**Ccne2 (G1/S-specific cyclin-E2), Mus musculus**

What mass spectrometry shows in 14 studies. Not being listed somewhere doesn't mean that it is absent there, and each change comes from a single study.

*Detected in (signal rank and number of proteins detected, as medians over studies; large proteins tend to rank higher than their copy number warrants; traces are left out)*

- B cells [no. 3800 of 7500 (1 study)]
- CD8+ T cells [no. 5400 of 7900 (1 study)]
- IMG microglial cells [no. 5700 of 8300 (1 study)]

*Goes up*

- FOXK1 overexpression vs empty vector, both activated with CD3/CD28 for 24 h [primary CD4+ T cells from mice transduced with a Foxk1 vector vs primary CD4+ T cells from mice transduced with an empty vector]: 1.7-fold (n=4)
- CD3/CD28 activation for 24 h vs non-stimulated, empty vector [primary CD4+ T cells from mice transduced with an empty vector]: 2.2-fold (n=4)
- CD3/CD28 activation for 48 h vs non-stimulated, empty vector [primary CD4+ T cells from mice transduced with an empty vector]: 2.5-fold (n=4)
- CD3/CD28 stimulation for 48 h vs not stimulated, Foxk1 knockout [CD8+ T cells from wild-type mice]: quantified only in KO 48 h (n=4)
- 6-AN/Cys@ZIF-8 (24 h) vs untreated [mouse Hepa1-6 hepatoma cells]: 1.6-fold (n=4)
- low arginine vs normal arginine medium, both with DMSO [mouse MBEC4 brain microvascular endothelial cells]: 2.1-fold (n=3)
- GCN2iB vs DMSO, in normal arginine medium [mouse MBEC4 brain microvascular endothelial cells]: 1.9-fold (n=3)
- early pachytene vs zygotene spermatocytes [sorted male germ cells from mouse testis]: quantified only in Early pachytene (n=3)

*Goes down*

- TLR9 ligand added vs none, in wild-type B cells stimulated with anti-IgM and anti-CD40 [splenic CD23+ B cells from mice, purified and stimulated in vitro]: 3-fold (n=4)
- TLR9 ligand added vs none, in Rock1 knockout B cells stimulated with anti-IgM and anti-CD40 [splenic CD23+ B cells from mice, purified and stimulated in vitro]: 2.6-fold (n=4)

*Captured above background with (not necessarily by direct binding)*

- E2f4 antibody pull-down vs control IgG pull-down, in Trim33 wild-type cells [anti-E2f4 and control IgG immunoprecipitates from mouse p19/Nras cells]: quantified only in WT E2f4 IP (n=3)

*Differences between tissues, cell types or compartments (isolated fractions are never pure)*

- nucleus vs cytosol [mouse neural stem cells]: quantified only in nucleus (n=4)

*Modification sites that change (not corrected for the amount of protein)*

- S21 phosphorylation (Q9Z238): EPO vs untreated, wild-type JAK2 [mouse Ba/F3 pro-B cells expressing JAK2]: 2.9-fold lower (n=4)
- S21 phosphorylation (Q9Z238): ruxolitinib and EPO vs EPO alone, wild-type JAK2 [mouse Ba/F3 pro-B cells expressing JAK2]: 4.5-fold higher (n=4)
- S21 phosphorylation (Q9Z238): MEK inhibitor vs DMSO [mouse Ba/F3 pro-B cells expressing JAK2 V617F]: 1.7-fold lower (n=4)
- S21 phosphorylation (Q9Z238): quizartinib (24 h) vs untreated [mouse Ba/F3 cells expressing FLT3-ITD with the insertion in the juxtamembrane domain]: 4.1-fold lower (n=4)
- S21 phosphorylation (Q9Z238): quizartinib (24 h) vs untreated [mouse Ba/F3 cells expressing FLT3-ITD with the insertion in the tyrosine kinase domain]: 3.8-fold lower (n=4)
- S21 phosphorylation (Q9Z238): day 3 vs day 1 after plating, wild-type Erk1 [mouse NIH3T3 cell clones stably expressing human Erk1]: 2.2-fold lower (n=3)
- S21 phosphorylation (Q9Z238): day 3 vs day 1 after plating, Erk1 R84H [mouse NIH3T3 cell clones stably expressing human Erk1]: 3.4-fold lower (n=3)
- S21 phosphorylation (Q9Z238): Fgfr2 lacking exon 18 overexpression vs GFP [mouse NMuMG mammary epithelial cells stably expressing the indicated construct]: 1.9-fold lower (n=4)